Title: UCKL1 Uridine-cytidine kinase in Bos taurus [A0AAA9RXF8]

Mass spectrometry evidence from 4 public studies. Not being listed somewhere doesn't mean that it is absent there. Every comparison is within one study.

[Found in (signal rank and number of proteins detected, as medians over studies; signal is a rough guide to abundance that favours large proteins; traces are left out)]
arcuate nucleus	no. 1400 of 4300 (1 study)
anterior pituitary	no. 1900 of 3800 (1 study)
myoblasts	no. 2200 of 4800 (1 study)
kidney	no. 2700 of 5200 (1 study)